== Equus caballus Isoform of F6XQN7, RAP1A, member of RAS onco family (LOC100049912) ==

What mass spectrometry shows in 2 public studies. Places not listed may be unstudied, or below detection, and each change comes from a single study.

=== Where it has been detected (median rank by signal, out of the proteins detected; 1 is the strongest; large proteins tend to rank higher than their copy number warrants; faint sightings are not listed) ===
* superficial digital flexor tendon | no. 290 of 4600 (1 study)
* common digital extensor tendon | no. 350 of 3800 (1 study)
* deep digital flexor tendon | no. 370 of 3900 (1 study)
* left atrium | no. 1900 of 3100 (1 study)
* right atrium | no. 1900 of 3000 (1 study)
* left ventricle | no. 1800 of 2700 (1 study)